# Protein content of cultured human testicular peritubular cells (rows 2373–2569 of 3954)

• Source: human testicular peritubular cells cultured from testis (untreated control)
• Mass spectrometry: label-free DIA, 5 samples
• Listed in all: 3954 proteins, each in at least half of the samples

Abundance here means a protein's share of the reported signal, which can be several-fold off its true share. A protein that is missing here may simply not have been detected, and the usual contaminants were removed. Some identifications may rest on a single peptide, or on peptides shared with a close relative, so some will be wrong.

2373. TM7SF3 – Transmembrane 7 superfamily member 3; 33 ppm
2374. MRPL41 – Large ribosomal subunit protein mL41; 33 ppm, seen in 4 of 5
2375. CUL3 – Cullin-3; 33 ppm
2376. NDUFA12 – NADH dehydrogenase [ubiquinone] 1 alpha subcomplex subunit 12; 33 ppm, seen in 4 of 5
2377. EMC4 – ER membrane protein complex subunit 4; 33 ppm, seen in 4 of 5
2378. PPP1R14A – Protein phosphatase 1 regulatory subunit 14A; 33 ppm
2379. PITPNA – Phosphatidylinositol transfer protein alpha isoform; 33 ppm
2380. DARS2 – Aspartate--tRNA ligase, mitochondrial; 33 ppm
2381. ORMDL2/ORMDL3/ORMDL1 – ORM1-like protein 2; 33 ppm
2382. ZNF662 – Zinc finger protein 662; 33 ppm, seen in 3 of 5
2383. KIAA0513 – Uncharacterized protein KIAA0513; 33 ppm, seen in 4 of 5
2384. IL33 – Interleukin-33; 33 ppm
2385. RELA – Transcription factor p65; 33 ppm
2386. CASP4 – Caspase-4; 33 ppm
2387. ABHD10 – Palmitoyl-protein thioesterase ABHD10, mitochondrial; 33 ppm
2388. SNX5 – Sorting nexin-5; 33 ppm
2389. CST3 – Cystatin-C; 33 ppm
2390. NCOA5 – Nuclear receptor coactivator 5; 33 ppm
2391. MYG1 – MYG1 exonuclease; 33 ppm
2392. UBTF – Nucleolar transcription factor 1; 33 ppm
2393. MICAL2 – [F-actin]-monooxygenase MICAL2; 33 ppm, seen in 4 of 5
2394. AOX1 – Aldehyde oxidase; 33 ppm
2395. PALS2 – Protein PALS2; 33 ppm, seen in 4 of 5
2396. CDK9 – Cyclin-dependent kinase 9; 33 ppm
2397. EDIL3 – EGF-like repeat and discoidin I-like domain-containing protein 3; 33 ppm, seen in 3 of 5
2398. ILVBL – 2-hydroxyacyl-CoA lyase 2; 33 ppm
2399. EXOSC6 – Exosome complex component MTR3; 33 ppm
2400. RAB8B – Ras-related protein Rab-8B; 33 ppm
2401. PCBD1 – Pterin-4-alpha-carbinolamine dehydratase; 33 ppm, seen in 4 of 5
2402. TMED4 – Transmembrane emp24 domain-containing protein 4; 33 ppm
2403. EIF2B4 – Translation initiation factor eIF2B subunit delta; 33 ppm
2404. NUP205 – Nuclear pore complex protein Nup205; 32 ppm
2405. HGSNAT – Heparan-alpha-glucosaminide N-acetyltransferase; 32 ppm
2406. RAE1 – mRNA export factor RAE1; 32 ppm
2407. MYD88 – Myeloid differentiation primary response protein MyD88; 32 ppm
2408. ATRAID – All-trans retinoic acid-induced differentiation factor; 32 ppm
2409. TMX4 – Thioredoxin-related transmembrane protein 4; 32 ppm
2410. CERCAM – Inactive glycosyltransferase 25 family member 3; 32 ppm, seen in 4 of 5
2411. POLR1C – DNA-directed RNA polymerases I and III subunit RPAC1; 32 ppm, seen in 4 of 5
2412. KPNA1 – Importin subunit alpha-5; 32 ppm
2413. LSG1 – Large subunit GTPase 1 homolog; 32 ppm
2414. LZTFL1 – Leucine zipper transcription factor-like protein 1; 32 ppm
2415. APOOL – MICOS complex subunit MIC27; 32 ppm
2416. C1R – Complement C1r subcomponent; 32 ppm
2417. DHRS3 – Short-chain dehydrogenase/reductase 3; 32 ppm, seen in 4 of 5
2418. STEAP3 – Metalloreductase STEAP3; 32 ppm, seen in 4 of 5
2419. BCKDHA – 2-oxoisovalerate dehydrogenase subunit alpha, mitochondrial; 32 ppm
2420. PPP2R5D – Serine/threonine-protein phosphatase 2A 56 kDa regulatory subunit delta isoform; 32 ppm
2421. OSBPL1A – Oxysterol-binding protein-related protein 1; 32 ppm
2422. MRPL38 – Large ribosomal subunit protein mL38; 32 ppm
2423. RBPMS – RNA-binding protein with multiple splicing; 32 ppm
2424. ERG28 – Ergosterol biosynthetic protein 28 homolog; 32 ppm
2425. CHCHD4 – Mitochondrial intermembrane space import and assembly protein 40; 32 ppm
2426. CPT2 – Carnitine O-palmitoyltransferase 2, mitochondrial; 32 ppm
2427. MARCHF5 – E3 ubiquitin-protein ligase MARCHF5; 32 ppm
2428. CTNNA2 – Catenin alpha-2; 32 ppm, seen in 4 of 5
2429. RTCA – RNA 3'-terminal phosphate cyclase; 32 ppm
2430. PNPLA8 – Calcium-independent phospholipase A2-gamma; 32 ppm, seen in 4 of 5
2431. MOB1B/MOB1A – MOB kinase activator 1B; 32 ppm
2432. NIF3L1 – NIF3-like protein 1; 32 ppm
2433. MAP2K1 – Dual specificity mitogen-activated protein kinase kinase 1; 31 ppm, seen in 4 of 5
2434. ASMTL – Probable bifunctional dTTP/UTP pyrophosphatase/methyltransferase protein; 31 ppm, seen in 4 of 5
2435. EXOC7 – Exocyst complex component 7; 31 ppm
2436. NME7 – Nucleoside diphosphate kinase homolog 7; 31 ppm, seen in 4 of 5
2437. RAB3GAP2 – Rab3 GTPase-activating protein non-catalytic subunit; 31 ppm
2438. ALG5 – Dolichyl-phosphate beta-glucosyltransferase; 31 ppm
2439. ACSL4 – Long-chain-fatty-acid--CoA ligase 4; 31 ppm
2440. SIAE – Sialate O-acetylesterase; 31 ppm
2441. SEC24A – Protein transport protein Sec24A; 31 ppm
2442. NDUFB9 – NADH dehydrogenase [ubiquinone] 1 beta subcomplex subunit 9; 31 ppm
2443. ECHDC1 – Ethylmalonyl-CoA decarboxylase; 31 ppm
2444. PRKAA1 – 5'-AMP-activated protein kinase catalytic subunit alpha-1; 31 ppm, seen in 4 of 5
2445. CISD2 – CDGSH iron-sulfur domain-containing protein 2; 31 ppm
2446. POLDIP3 – Polymerase delta-interacting protein 3; 31 ppm
2447. UBXN6 – UBX domain-containing protein 6; 31 ppm, seen in 4 of 5
2448. AAK1 – AP2-associated protein kinase 1; 31 ppm, seen in 4 of 5
2449. MTREX – Exosome RNA helicase MTR4; 31 ppm
2450. FAS – Tumor necrosis factor receptor superfamily member 6; 31 ppm
2451. AARSD1 – Alanyl-tRNA editing protein Aarsd1; 31 ppm
2452. CHORDC1 – Cysteine and histidine-rich domain-containing protein 1; 31 ppm
2453. OCRL – Inositol polyphosphate 5-phosphatase OCRL; 31 ppm
2454. GMPR – GMP reductase 1; 31 ppm, seen in 4 of 5
2455. GPAA1 – GPI-anchor transamidase component GPAA1; 31 ppm
2456. PTGES – Prostaglandin E synthase; 31 ppm, seen in 4 of 5
2457. EIF3M – Eukaryotic translation initiation factor 3 subunit M; 30 ppm
2458. ELMOD2 – ELMO domain-containing protein 2; 30 ppm
2459. HBS1L – HBS1-like protein; 30 ppm, seen in 4 of 5
2460. PC – Pyruvate carboxylase, mitochondrial; 30 ppm
2461. ARMT1 – Damage-control phosphatase ARMT1; 30 ppm
2462. CNPY4 – Protein canopy homolog 4; 30 ppm
2463. FUCA2 – Plasma alpha-L-fucosidase; 30 ppm
2464. CD2AP – CD2-associated protein; 30 ppm
2465. AKAP17A – A-kinase anchor protein 17A; 30 ppm, seen in 4 of 5
2466. COPS6 – COP9 signalosome complex subunit 6; 30 ppm
2467. ITGA3 – Integrin alpha-3; 30 ppm, seen in 4 of 5
2468. KPNA3 – Importin subunit alpha-4; 30 ppm, seen in 4 of 5
2469. SNX4 – Sorting nexin-4; 30 ppm
2470. TXLNA – Alpha-taxilin; 30 ppm
2471. CNOT1 – CCR4-NOT transcription complex subunit 1; 30 ppm
2472. TRA2A – Transformer-2 protein homolog alpha; 30 ppm
2473. UBFD1 – Ubiquitin domain-containing protein UBFD1; 30 ppm, seen in 4 of 5
2474. HSPA13 – Heat shock 70 kDa protein 13; 30 ppm, seen in 4 of 5
2475. PLPBP – Pyridoxal phosphate homeostasis protein; 30 ppm
2476. ELMO2 – Engulfment and cell motility protein 2; 30 ppm
2477. STAM – Signal transducing adapter molecule 1; 30 ppm
2478. MRPS9 – Small ribosomal subunit protein uS9m; 30 ppm
2479. RMDN3 – Regulator of microtubule dynamics protein 3; 30 ppm
2480. IDH3B – Isocitrate dehydrogenase [NAD] subunit beta, mitochondrial; 30 ppm
2481. GALNS – N-acetylgalactosamine-6-sulfatase; 30 ppm
2482. MRPL2 – Large ribosomal subunit protein uL2m; 30 ppm
2483. MICOS10 – MICOS complex subunit MIC10; 30 ppm, seen in 4 of 5
2484. DDB2 – DNA damage-binding protein 2; 30 ppm
2485. SNCG – Gamma-synuclein; 30 ppm, seen in 4 of 5
2486. GIT2 – ARF GTPase-activating protein GIT2; 30 ppm
2487. PACSIN3 – Protein kinase C and casein kinase substrate in neurons protein 3; 30 ppm, seen in 4 of 5
2488. ABI2/ABI1 – Abl interactor 2; 30 ppm
2489. CD2BP2 – CD2 antigen cytoplasmic tail-binding protein 2; 30 ppm, seen in 4 of 5
2490. BZW2 – eIF5-mimic protein 1; 30 ppm, seen in 4 of 5
2491. PSMG1 – Proteasome assembly chaperone 1; 30 ppm
2492. CD46 – Membrane cofactor protein; 29 ppm, seen in 4 of 5
2493. TEX10 – Testis-expressed protein 10; 29 ppm
2494. ASAP2 – Arf-GAP with SH3 domain, ANK repeat and PH domain-containing protein 2; 29 ppm, seen in 4 of 5
2495. CLPB – Mitochondrial disaggregase; 29 ppm
2496. SEPTIN10 – Septin-10; 29 ppm
2497. TRMT10C – tRNA methyltransferase 10 homolog C; 29 ppm
2498. EXOC8 – Exocyst complex component 8; 29 ppm
2499. RAB11FIP5 – Rab11 family-interacting protein 5; 29 ppm
2500. MRPL43 – Large ribosomal subunit protein mL43; 29 ppm
2501. VPS18 – Vacuolar protein sorting-associated protein 18 homolog; 29 ppm
2502. NDUFS7 – NADH dehydrogenase [ubiquinone] iron-sulfur protein 7, mitochondrial; 29 ppm
2503. MINPP1 – Multiple inositol polyphosphate phosphatase 1; 29 ppm
2504. TMEM120A – Transmembrane protein 120A; 29 ppm
2505. ARL6IP1 – ADP-ribosylation factor-like protein 6-interacting protein 1; 29 ppm
2506. DHX29 – ATP-dependent RNA helicase DHX29; 29 ppm
2507. RAPH1 – Ras-associated and pleckstrin homology domains-containing protein 1; 29 ppm, seen in 4 of 5
2508. GOLGA4 – Golgin subfamily A member 4; 29 ppm, seen in 4 of 5
2509. ARRB1 – Beta-arrestin-1; 29 ppm
2510. UBE2E2/UBE2E3/UBE2E1 – Ubiquitin-conjugating enzyme E2 E2; 29 ppm, seen in 3 of 5
2511. OSTF1 – Osteoclast-stimulating factor 1; 29 ppm
2512. SUN1 – SUN domain-containing protein 1; 29 ppm
2513. MRPL53 – Large ribosomal subunit protein mL53; 29 ppm, seen in 4 of 5
2514. PRKAG2/PRKAG1 – 5'-AMP-activated protein kinase subunit gamma-2; 29 ppm
2515. CLU – Clusterin; 29 ppm
2516. JAGN1 – Protein jagunal homolog 1; 29 ppm
2517. TOMM40 – Mitochondrial import receptor subunit TOM40 homolog; 29 ppm, seen in 4 of 5
2518. TRIO – Triple functional domain protein; 29 ppm, seen in 4 of 5
2519. RP2 – Protein XRP2; 29 ppm
2520. POFUT1 – GDP-fucose protein O-fucosyltransferase 1; 29 ppm
2521. ACSF2 – Medium-chain acyl-CoA ligase ACSF2, mitochondrial; 29 ppm
2522. DOCK5 – Dedicator of cytokinesis protein 5; 29 ppm, seen in 4 of 5
2523. CAVIN3 – Caveolae-associated protein 3; 29 ppm, seen in 3 of 5
2524. MPZL1 – Myelin protein zero-like protein 1; 29 ppm
2525. ARFIP2 – Arfaptin-2; 29 ppm
2526. AAMDC – Mth938 domain-containing protein; 29 ppm
2527. ACAP2 – Arf-GAP with coiled-coil, ANK repeat and PH domain-containing protein 2; 28 ppm
2528. CLPP – ATP-dependent Clp protease proteolytic subunit, mitochondrial; 28 ppm, seen in 4 of 5
2529. PEX11B – Peroxisomal membrane protein 11B; 28 ppm
2530. PTPN1 – Tyrosine-protein phosphatase non-receptor type 1; 28 ppm
2531. GNPDA2 – Glucosamine-6-phosphate deaminase 2; 28 ppm
2532. PXDN – Peroxidasin homolog; 28 ppm, seen in 4 of 5
2533. ME2 – NAD-dependent malic enzyme, mitochondrial; 28 ppm
2534. NIFK – MKI67 FHA domain-interacting nucleolar phosphoprotein; 28 ppm
2535. TBC1D23 – TBC1 domain family member 23; 28 ppm
2536. DRAP1 – Dr1-associated corepressor; 28 ppm, seen in 4 of 5
2537. C1RL – Complement C1r subcomponent-like protein; 28 ppm
2538. LAMA4 – Laminin subunit alpha-4; 28 ppm
2539. CHMP1B – Charged multivesicular body protein 1b; 28 ppm
2540. TBC1D15 – TBC1 domain family member 15; 28 ppm
2541. CRKL – Crk-like protein; 28 ppm
2542. PNP – Purine nucleoside phosphorylase; 28 ppm, seen in 4 of 5
2543. MYLK3/MYLK2/MYLK4 – Myosin light chain kinase 3; 28 ppm, seen in 4 of 5
2544. CORO2B – Coronin-2B; 28 ppm, seen in 4 of 5
2545. TRIM2 – Tripartite motif-containing protein 2; 28 ppm
2546. ANTXR1 – Anthrax toxin receptor 1; 28 ppm
2547. TIGAR – Fructose-2,6-bisphosphatase TIGAR; 28 ppm, seen in 4 of 5
2548. PARP4 – Protein mono-ADP-ribosyltransferase PARP4; 28 ppm
2549. ANKFY1 – Rabankyrin-5; 28 ppm, seen in 3 of 5
2550. WDR82 – WD repeat-containing protein 82; 28 ppm
2551. MRPS31 – Small ribosomal subunit protein mS31; 28 ppm
2552. TMEM41A – Transmembrane protein 41A; 28 ppm
2553. CDC42EP2 – Cdc42 effector protein 2; 28 ppm
2554. LSM14A – Protein LSM14 homolog A; 28 ppm
2555. MRPS22 – Small ribosomal subunit protein mS22; 28 ppm
2556. TMEM179B – Transmembrane protein 179B; 28 ppm
2557. TRMT112 – Multifunctional methyltransferase subunit TRM112-like protein; 28 ppm
2558. PFAS – Phosphoribosylformylglycinamidine synthase; 28 ppm, seen in 4 of 5
2559. SLC33A1 – Acetyl-coenzyme A transporter 1; 28 ppm
2560. GALNT5 – Polypeptide N-acetylgalactosaminyltransferase 5; 28 ppm, seen in 4 of 5
2561. CCAR1 – Cell division cycle and apoptosis regulator protein 1; 28 ppm
2562. TIMM8B – Mitochondrial import inner membrane translocase subunit Tim8 B; 28 ppm, seen in 4 of 5
2563. ZC3H15 – Zinc finger CCCH domain-containing protein 15; 28 ppm
2564. DPY30 – Protein dpy-30 homolog; 27 ppm
2565. UBE2H – Ubiquitin-conjugating enzyme E2 H; 27 ppm, seen in 3 of 5
2566. GRWD1 – Glutamate-rich WD repeat-containing protein 1; 27 ppm
2567. ATP2C1 – Calcium-transporting ATPase type 2C member 1; 27 ppm
2568. YIF1B – Protein YIF1B; 27 ppm
2569. GGH – Gamma-glutamyl hydrolase; 27 ppm